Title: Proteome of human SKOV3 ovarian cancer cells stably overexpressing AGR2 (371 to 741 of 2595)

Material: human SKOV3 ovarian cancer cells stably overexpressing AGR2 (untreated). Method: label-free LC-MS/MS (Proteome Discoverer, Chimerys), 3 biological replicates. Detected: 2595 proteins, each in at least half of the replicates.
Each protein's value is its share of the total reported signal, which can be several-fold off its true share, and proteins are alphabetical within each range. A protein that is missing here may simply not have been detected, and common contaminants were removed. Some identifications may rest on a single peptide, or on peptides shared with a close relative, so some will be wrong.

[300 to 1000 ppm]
Gene	Protein
ACADVL	Very long-chain specific acyl-CoA dehydrogenase, mitochondrial
ANXA6	Annexin A6
ARCN1	Coatomer subunit delta
ARF3	ADP-ribosylation factor 3
ARPC2	Actin-related protein 2/3 complex subunit 2
ARPC3	Actin-related protein 2/3 complex subunit 3
ATL3	Atlastin-3
ATP2A2	Sarcoplasmic/endoplasmic reticulum calcium ATPase 2
ATP5PO	ATP synthase peripheral stalk subunit OSCP, mitochondrial
BANF1	Barrier-to-autointegration factor
BCAP31	B-cell receptor-associated protein 31
CAPNS1	Calpain small subunit 1
CCAR2	Cell cycle and apoptosis regulator protein 2
CDC42	Cell division control protein 42 homolog
CHMP4B	Charged multivesicular body protein 4b
CLIC4	Chloride intracellular channel protein 4
COPB2	Coatomer subunit beta'
CRIP2	Cysteine-rich protein 2
CTNNA1	Catenin alpha-1
CTTN	Src substrate cortactin
DARS1	Aspartate--tRNA ligase, cytoplasmic
DBN1	Drebrin
DCTN2	Dynactin subunit 2
DDB1	DNA damage-binding protein 1
DDT	D-dopachrome decarboxylase
DDX17	Probable ATP-dependent RNA helicase DDX17
DHRS2	Dehydrogenase/reductase SDR family member 2, mitochondrial
DLST	Dihydrolipoyllysine-residue succinyltransferase component of 2-oxoglutarate dehydrogenase complex, mitochondrial
DNAJA2	DnaJ homolog subfamily A member 2
DNAJC7	DnaJ homolog subfamily C member 7
DPYSL2	Dihydropyrimidinase-related protein 2
DUT	Deoxyuridine 5'-triphosphate nucleotidohydrolase, mitochondrial
DYNC1I2	Cytoplasmic dynein 1 intermediate chain 2
ECPAS	Proteasome adapter and scaffold protein ECM29
EDF1	Endothelial differentiation-related factor 1
EHD2	EH domain-containing protein 2
EIF1AX	Eukaryotic translation initiation factor 1A, X-chromosomal
EIF2S1	Eukaryotic translation initiation factor 2 subunit 1
EIF3B	Eukaryotic translation initiation factor 3 subunit B
EIF3F	Eukaryotic translation initiation factor 3 subunit F
EIF3G	Eukaryotic translation initiation factor 3 subunit G
EIF5A	Eukaryotic translation initiation factor 5A-1
EIF5B	Eukaryotic translation initiation factor 5B
EPHX1	Epoxide hydrolase 1
EPRS1	Bifunctional glutamate/proline--tRNA ligase
ERBB2	Receptor tyrosine-protein kinase erbB-2
ESYT1	Extended synaptotagmin-1
FEN1	Flap endonuclease 1
G3BP1	Ras GTPase-activating protein-binding protein 1
GLRX3	Glutaredoxin-3
GLUD1	Glutamate dehydrogenase 1, mitochondrial
GMPS	GMP synthase [glutamine-hydrolyzing]
GNG12	Guanine nucleotide-binding protein G(I)/G(S)/G(O) subunit gamma-12
GSN	Gelsolin
GSR	Glutathione reductase, mitochondrial
HADHB	Trifunctional enzyme subunit beta, mitochondrial
HM13	Signal peptide peptidase
HNRNPF	Heterogeneous nuclear ribonucleoprotein F
HNRNPL	Heterogeneous nuclear ribonucleoprotein L
HNRNPU	Heterogeneous nuclear ribonucleoprotein U
HPRT1	Hypoxanthine-guanine phosphoribosyltransferase
HYOU1	Hypoxia up-regulated protein 1
IMPDH2	Inosine-5'-monophosphate dehydrogenase 2
ITGA3	Integrin alpha-3
JPT1	Jupiter microtubule associated homolog 1
KARS1	Lysine--tRNA ligase
KPNA2	Importin subunit alpha-1
LIMA1	LIM domain and actin-binding protein 1
LRRC59	Leucine-rich repeat-containing protein 59
MAPK1	Mitogen-activated protein kinase 1
MCM3	DNA replication licensing factor MCM3
MCM5	DNA replication licensing factor MCM5
MCM6	DNA replication licensing factor MCM6
NAA15	N-alpha-acetyltransferase 15, NatA auxiliary subunit
NARS1	Asparagine--tRNA ligase, cytoplasmic
NMT1	Glycylpeptide N-tetradecanoyltransferase 1
NPEPPS	Puromycin-sensitive aminopeptidase
NSFL1C	NSFL1 cofactor p47
NUP93	Nuclear pore complex protein Nup93
PAK2	Serine/threonine-protein kinase PAK 2
PCBP2	Poly(rC)-binding protein 2
PCMT1	Protein-L-isoaspartate(D-aspartate) O-methyltransferase
PDIA4	Protein disulfide-isomerase A4
PDIA6	Protein disulfide-isomerase A6
PPM1G	Protein phosphatase 1G
PSMB1	Proteasome subunit beta type-1
PSMB6	Proteasome subunit beta type-6
PSMB7	Proteasome subunit beta type-7
PSMC1	26S proteasome regulatory subunit 4
PSMC4	26S proteasome regulatory subunit 6B
PSMC5	26S proteasome regulatory subunit 8
PSMD12	26S proteasome non-ATPase regulatory subunit 12
PSMD7	26S proteasome non-ATPase regulatory subunit 7
PSMD8	26S proteasome non-ATPase regulatory subunit 8
PSME1	Proteasome activator complex subunit 1
RAB10	Ras-related protein Rab-10
RAB1A	Ras-related protein Rab-1A
RAD23B	UV excision repair protein RAD23 homolog B
RANGAP1	Ran GTPase-activating protein 1
RCC2	Protein RCC2
RDX	Radixin
RPL13A	Large ribosomal subunit protein uL13
RPL14	Large ribosomal subunit protein eL14
RPL18A	Large ribosomal subunit protein eL20
RPL21	Large ribosomal subunit protein eL21
RPL30	Large ribosomal subunit protein eL30
RPL32	Large ribosomal subunit protein eL32
RPL35	Large ribosomal subunit protein uL29
RPL35A	Large ribosomal subunit protein eL33
RPS17	Small ribosomal subunit protein eS17
RPS27	Small ribosomal subunit protein eS27
RTCB	RNA-splicing ligase RtcB homolog
RTN4	Reticulon-4
SARS1	Serine--tRNA ligase, cytoplasmic
SEC31A	Protein transport protein Sec31A
SEPTIN2	Septin-2
SFN	14-3-3 protein sigma
SH3BGRL3	SH3 domain-binding glutamic acid-rich-like protein 3
SHMT2	Serine hydroxymethyltransferase, mitochondrial
SKP1	S-phase kinase-associated protein 1
SLC25A3	Solute carrier family 25 member 3
SLC7A5	Large neutral amino acids transporter small subunit 1
SMC2	Structural maintenance of chromosomes protein 2
SMS	Spermine synthase
SRP9	Signal recognition particle 9 kDa protein
SRSF1	Serine/arginine-rich splicing factor 1
SRSF3	Serine/arginine-rich splicing factor 3
STRAP	Serine-threonine kinase receptor-associated protein
SUB1	Activated RNA polymerase II transcriptional coactivator p15
SUMO2	Small ubiquitin-related modifier 2
TAGLN	Transgelin
TCEA1	Transcription elongation factor A protein 1
TPD52L2	Tumor protein D54
TSN	Translin
TXNDC12	Thioredoxin domain-containing protein 12
UBE2I	SUMO-conjugating enzyme UBC9
UBE2L3	Ubiquitin-conjugating enzyme E2 L3
USP14	Ubiquitin carboxyl-terminal hydrolase 14
VAPA	Vesicle-associated membrane protein-associated protein A
VARS1	Valine--tRNA ligase
VAT1	Synaptic vesicle membrane protein VAT-1 homolog
VPS29	Vacuolar protein sorting-associated protein 29
XPO1	Exportin-1

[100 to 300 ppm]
Gene name	Name
ABCE1	ATP-binding cassette sub-family E member 1
ACAT1	Acetyl-CoA acetyltransferase, mitochondrial
ACTR2	Actin-related protein 2
AGPS	Alkyldihydroxyacetonephosphate synthase, peroxisomal
AHCYL1	S-adenosylhomocysteine hydrolase-like protein 1
AK2	Adenylate kinase 2, mitochondrial
ALCAM	CD166 antigen
ALDOC	Fructose-bisphosphate aldolase C
ANP32A	Acidic leucine-rich nuclear phosphoprotein 32 family member A
ANXA11	Annexin A11
APEH	Acylamino-acid-releasing enzyme
API5	Apoptosis inhibitor 5
APRT	Adenine phosphoribosyltransferase
ARF4	ADP-ribosylation factor 4
ARPC1B	Actin-related protein 2/3 complex subunit 1B
ATP5F1C	ATP synthase F(1) complex subunit gamma, mitochondrial
ATP5MG	ATP synthase F(0) complex subunit g, mitochondrial
ATP5PB	ATP synthase peripheral stalk subunit b, mitochondrial
ATXN2L	Ataxin-2-like protein
BAIAP2	BAR/IMD domain-containing adapter protein 2
BCAT2	Branched-chain-amino-acid aminotransferase, mitochondrial
BLMH	Bleomycin hydrolase
BOLA2	BolA-like protein 2
BUB3	Mitotic checkpoint protein BUB3
CAB39	Calcium-binding protein 39
CALD1	Caldesmon
CALU	Calumenin
CAPG	Macrophage-capping protein
CAPZA1	F-actin-capping protein subunit alpha-1
CAST	Calpastatin
CAT	Catalase
CBX3	Chromobox protein homolog 3
CCDC124	Coiled-coil domain-containing protein 124
CD151	CD151 antigen
CDK1	Cyclin-dependent kinase 1
CDV3	Protein CDV3 homolog
CFL2	Cofilin-2
CHMP1B	Charged multivesicular body protein 1b
CIAPIN1	Anamorsin
CKAP5	Cytoskeleton-associated protein 5
CMPK1	UMP-CMP kinase
CNDP2	Cytosolic non-specific dipeptidase
CNN2	Calponin-2
COPB1	Coatomer subunit beta
COPG1	Coatomer subunit gamma-1
CORO1B	Coronin-1B
COX4I1	Cytochrome c oxidase subunit 4 isoform 1, mitochondrial
CPNE1	Copine-1
CPOX	Oxygen-dependent coproporphyrinogen-III oxidase, mitochondrial
CSRP1	Cysteine and glycine-rich protein 1
CTNND1	Catenin delta-1
CTSB	Cathepsin B
CYB5R3	NADH-cytochrome b5 reductase 3
DCTN1	Dynactin subunit 1
DDX1	ATP-dependent RNA helicase DDX1
DDX19A	ATP-dependent RNA helicase DDX19A
DDX39B	Spliceosome RNA helicase DDX39B
DDX46	Probable ATP-dependent RNA helicase DDX46
DEK	Protein DEK
DHX15	ATP-dependent RNA helicase DHX15
DHX9	ATP-dependent RNA helicase A
DNAJA1	DnaJ homolog subfamily A member 1
DNAJB1	DnaJ homolog subfamily B member 1
DNAJC8	DnaJ homolog subfamily C member 8
DPP3	Dipeptidyl peptidase 3
DPYSL5	Dihydropyrimidinase-related protein 5
DYNC1LI2	Cytoplasmic dynein 1 light intermediate chain 2
ECH1	Delta(3,5)-Delta(2,4)-dienoyl-CoA isomerase, mitochondrial
ECI1	Enoyl-CoA delta isomerase 1, mitochondrial
EDC4	Enhancer of mRNA-decapping protein 4
EFHD2	EF-hand domain-containing protein D2
EGFR	Epidermal growth factor receptor
EHD1	EH domain-containing protein 1
EHD4	EH domain-containing protein 4
EIF3I	Eukaryotic translation initiation factor 3 subunit I
EIF3J	Eukaryotic translation initiation factor 3 subunit J
EIF3L	Eukaryotic translation initiation factor 3 subunit L
EIF4E	Eukaryotic translation initiation factor 4E
EIF5	Eukaryotic translation initiation factor 5
ELOB	Elongin-B
ELOC	Elongin-C
ERH	Enhancer of rudimentary homolog
ESD	S-formylglutathione hydrolase
ETF1	Eukaryotic peptide chain release factor subunit 1
ETFA	Electron transfer flavoprotein subunit alpha, mitochondrial
ETFB	Electron transfer flavoprotein subunit beta
EWSR1	RNA-binding protein EWS
FARSB	Phenylalanine--tRNA ligase beta subunit
FAU	Ubiquitin-like FUBI-ribosomal protein eS30 fusion protein
FHL1	Four and a half LIM domains protein 1
FHL2	Four and a half LIM domains protein 2
FKBP1A	Peptidyl-prolyl cis-trans isomerase FKBP1A
FKBP3	Peptidyl-prolyl cis-trans isomerase FKBP3
FTH1	Ferritin heavy chain
GART	Trifunctional purine biosynthetic protein adenosine-3
GDA	Guanine deaminase
GFPT1	Glutamine--fructose-6-phosphate aminotransferase [isomerizing] 1
GLG1	Golgi apparatus protein 1
GORASP2	Golgi reassembly-stacking protein 2
GPX4	Phospholipid hydroperoxide glutathione peroxidase GPX4
GSPT1	Eukaryotic peptide chain release factor GTP-binding subunit ERF3A
GTF2F2	General transcription factor IIF subunit 2
HLA-A	HLA class I histocompatibility antigen, A alpha chain
HNRNPH1	Heterogeneous nuclear ribonucleoprotein H
HSD17B10	3-hydroxyacyl-CoA dehydrogenase type-2
HSD17B4	Peroxisomal multifunctional enzyme type 2
IDH1	Isocitrate dehydrogenase [NADP] cytoplasmic
IGF2BP2	Insulin-like growth factor 2 mRNA-binding protein 2
ILK	Scaffold protein ILK
IPO7	Importin-7
IPO9	Importin-9
JPT2	Jupiter microtubule associated homolog 2
KHDRBS1	KH domain-containing, RNA-binding, signal transduction-associated protein 1
KPNA6	Importin subunit alpha-7
LAMP1	Lysosome-associated membrane glycoprotein 1
LAP3	Cytosol aminopeptidase
LETM1	Mitochondrial proton/calcium exchanger protein
LIMS1	LIM and senescent cell antigen-like-containing domain protein 1
LMNB1	Lamin-B1
LMNB2	Lamin-B2
LONP1	Lon protease homolog, mitochondrial
LRPAP1	Alpha-2-macroglobulin receptor-associated protein
LRRFIP1	Leucine-rich repeat flightless-interacting protein 1
MANF	Mesencephalic astrocyte-derived neurotrophic factor
MARCKS	Myristoylated alanine-rich C-kinase substrate
MARS1	Methionine--tRNA ligase, cytoplasmic
MCM2	DNA replication licensing factor MCM2
MCM4	DNA replication licensing factor MCM4
MCM7	DNA replication licensing factor MCM7
NAMPT	Nicotinamide phosphoribosyltransferase
NAP1L4	Nucleosome assembly protein 1-like 4
NIBAN1	Protein Niban 1
NPLOC4	Nuclear protein localization protein 4 homolog
NUDT21	Cleavage and polyadenylation specificity factor subunit 5
NUDT5	ADP-sugar pyrophosphatase
OTUB1	Ubiquitin thioesterase OTUB1
PABPC4	Polyadenylate-binding protein 4
PALLD	Palladin
PARVA	Alpha-parvin
PBK	Lymphokine-activated killer T-cell-originated protein kinase
PCBD1	Pterin-4-alpha-carbinolamine dehydratase
PDCD5	Programmed cell death protein 5
PDLIM5	PDZ and LIM domain protein 5
PDLIM7	PDZ and LIM domain protein 7
PFN2	Profilin-2
PGM2	Phosphopentomutase
PGM3	Phosphoacetylglucosamine mutase
PITPNB	Phosphatidylinositol transfer protein beta isoform
PLPBP	Pyridoxal phosphate homeostasis protein
PPP1R12A	Protein phosphatase 1 regulatory subunit 12A
PRDX5	Peroxiredoxin-5, mitochondrial
PRKAR1A	cAMP-dependent protein kinase type I-alpha regulatory subunit
PRMT1	Protein arginine N-methyltransferase 1
PRPF19	Pre-mRNA-processing factor 19
PSMB2	Proteasome subunit beta type-2
PSMB4	Proteasome subunit beta type-4
PSMB5	Proteasome subunit beta type-5
PSMD14	26S proteasome non-ATPase regulatory subunit 14
PSMD4	26S proteasome non-ATPase regulatory subunit 4
PSME3	Proteasome activator complex subunit 3
PTGR1	Prostaglandin reductase 1
PUF60	Poly(U)-binding-splicing factor PUF60
QARS1	Glutamine--tRNA ligase
QPRT	Nicotinate-nucleotide pyrophosphorylase [carboxylating]
RAB18	Ras-related protein Rab-18
RAB2A	Ras-related protein Rab-2A
RAB7A	Ras-related protein Rab-7a
RAC1	Ras-related C3 botulinum toxin substrate 1
RANBP3	Ran-binding protein 3
RAP1GDS1	Rap1 GTPase-GDP dissociation stimulator 1
RARS1	Arginine--tRNA ligase, cytoplasmic
RCN1	Reticulocalbin-1
REEP5	Receptor expression-enhancing protein 5
RHOA	Transforming protein RhoA
RPL10	Large ribosomal subunit protein uL16
RPL29	Large ribosomal subunit protein eL29
RPL36	Large ribosomal subunit protein eL36
RPL38	Large ribosomal subunit protein eL38
RPL9	Large ribosomal subunit protein uL6
RPS15	Small ribosomal subunit protein uS19
RPS24	Small ribosomal subunit protein eS24
RTRAF	RNA transcription, translation and transport factor protein
RUVBL1	RuvB-like 1
SAE1	SUMO-activating enzyme subunit 1
SCP2	Sterol carrier protein 2
SDHA	Succinate dehydrogenase [ubiquinone] flavoprotein subunit, mitochondrial
SEC13	Protein SEC13 homolog
SEC22B	Vesicle-trafficking protein SEC22b
SEPTIN7	Septin-7
SF3A1	Splicing factor 3A subunit 1
SF3B1	Splicing factor 3B subunit 1
SF3B2	Splicing factor 3B subunit 2
SF3B3	Splicing factor 3B subunit 3
SGTA	Small glutamine-rich tetratricopeptide repeat-containing protein alpha
SH3GL1	Endophilin-A2
SH3GLB2	Endophilin-B2
SLK	STE20-like serine/threonine-protein kinase
SMC4	Structural maintenance of chromosomes protein 4
SND1	Staphylococcal nuclease domain-containing protein 1
SNRNP70	U1 small nuclear ribonucleoprotein 70 kDa
SNRPB	Small nuclear ribonucleoprotein-associated proteins B and B'
SNRPD3	Small nuclear ribonucleoprotein Sm D3
SNRPGP15	Putative small nuclear ribonucleoprotein G-like protein 15
SNX3	Sorting nexin-3
SRI	Sorcin
SRP54	Signal recognition particle subunit SRP54
SRRM2	Serine/arginine repetitive matrix protein 2
SRRT	Serrate RNA effector molecule homolog
SSRP1	FACT complex subunit SSRP1
STAT3	Signal transducer and activator of transcription 3
TARDBP	TAR DNA-binding protein 43
TBCB	Tubulin-folding cofactor B
TNPO1	Transportin-1
TPM2	Tropomyosin beta chain
TPR	Nucleoprotein TPR
TRAP1	Heat shock protein 75 kDa, mitochondrial
TRIM25	E3 ubiquitin/ISG15 ligase TRIM25
TUBB6	Tubulin beta-6 chain
TXLNA	Alpha-taxilin
TXNDC17	Thioredoxin domain-containing protein 17
UBA6	Ubiquitin-like modifier-activating enzyme 6
UGP2	UTP--glucose-1-phosphate uridylyltransferase
UGT1A6	UDP-glucuronosyltransferase 1A6
UPF1	Regulator of nonsense transcripts 1
USP5	Ubiquitin carboxyl-terminal hydrolase 5
WARS1	Tryptophan--tRNA ligase, cytoplasmic
ZNF207	BUB3-interacting and GLEBS motif-containing protein ZNF207
ZYX	Zyxin